## Rattus norvegicus Lyrm9 – LYR motif-containing protein 9

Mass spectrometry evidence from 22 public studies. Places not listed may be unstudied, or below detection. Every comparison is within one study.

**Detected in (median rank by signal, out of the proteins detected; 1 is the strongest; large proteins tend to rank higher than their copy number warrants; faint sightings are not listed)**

- cerebral cortex; rank 1900 of 3900 (1 study)
- heart; rank 2400 of 4400 (5 studies, 710 to 3100)
- heart left ventricle; rank 2200 of 3400 (3 studies, 2200 to 2600)
- glomerulus; rank 3100 of 6200 (1 study)
- kidney tubules; rank 3100 of 5900 (1 study)
- cerebellum molecular layer; rank 2900 of 5100 (1 study)
- cerebellar white matter; rank 2900 of 4900 (1 study)
- spinal cord; rank 3200 of 5500 (4 studies, 360 to 3600)
- hippocampus; rank 4100 of 6800 (4 studies, 2200 to 4900)
- neurointermediate lobe of pituitary; rank 4400 of 7400 (2 studies, 3500 to 5300)
- kidney; rank 4700 of 7600 (2 studies, 4100 to 5300)